## Proteins co-immunoprecipitating with endogenously MYC-tagged LIN-40 from Caenorhabditis elegans embryo extracts

LIN-40 is the C. elegans homolog of the MTA proteins, which are core subunits of the NuRD nucleosome remodelling and histone deacetylase complex. A MYC tag was added to the endogenous lin-40 gene by CRISPR. Anti-MYC immunoprecipitates from embryo extracts of this strain were compared with those from untagged wild-type N2 embryos, to test whether the telomere-associated homeobox protein DVE-1 co-purifies with NuRD.

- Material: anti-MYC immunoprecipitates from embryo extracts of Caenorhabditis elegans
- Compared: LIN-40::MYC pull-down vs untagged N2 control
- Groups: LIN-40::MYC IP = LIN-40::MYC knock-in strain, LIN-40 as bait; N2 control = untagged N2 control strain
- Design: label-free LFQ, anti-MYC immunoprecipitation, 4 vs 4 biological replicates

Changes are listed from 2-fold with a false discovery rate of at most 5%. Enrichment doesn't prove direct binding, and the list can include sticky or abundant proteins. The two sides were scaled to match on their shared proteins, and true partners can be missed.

Of 106 proteins compared, 18 were enriched.

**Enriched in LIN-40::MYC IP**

| symbol | name | fold | replicates agreeing |
| --- | --- | --- | --- |
| WBGene00003025 |  | 130-fold | 4/4 |
| WBGene00003777 |  | 33-fold | 4/4 |
| gpd-4 | Glyceraldehyde-3-phosphate dehydrogenase 4 | 6.5-fold | 4/4 |
| ran-1 | GTP-binding nuclear protein ran-1 | 3.5-fold | 4/4 |
| WBGene00006536 | Tubulin beta chain | 3.5-fold | 4/4 |
| rnr-1 | Ribonucleoside-diphosphate reductase large subunit | 2.5-fold | 4/4 |
| inf-1 | Eukaryotic initiation factor 4A | 2.2-fold | 4/4 |
| vdac-1 | Probable voltage-dependent anion-selective channel | 2.2-fold | 4/4 |
| ucr-1 | Cytochrome b-c1 complex subunit 1, mitochondrial | 2-fold | 4/4 |

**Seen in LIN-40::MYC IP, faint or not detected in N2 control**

| gene | protein name | replicates detected |
| --- | --- | --- |
| lsy-27 | Zinc finger protein lsy-27 | 4/4 |
| dve-1 | Homeobox protein dve-1 | 4/4 |
| iff-1 | Eukaryotic translation initiation factor 5A-1 | 4/4 |
| mcm-6 | DNA replication licensing factor mcm-6 | 4/4 |
| WBGene00020839 | Ubiquitin carboxyl-terminal hydrolase | 4/4 |
| rpt-3 | Probable 26S proteasome regulatory subunit 6B | 4/4 |
| WBGene00009006 | Phosphoacetylglucosamine mutase | 4/4 |
| lin-26 | Transcription factor lin-26 | 4/4 |
| WBGene00002000 |  | 4/4 |

DVE-1 was detected only in the LIN-40 pull-down, as were the zinc-finger transcription factors LSY-27 and LIN-26 and the replication licensing factor MCM-6. Abundant glycolytic, cytoskeletal and mitochondrial proteins such as GAPDH, tubulin and VDAC also score as enriched. These are common background in immunoprecipitations.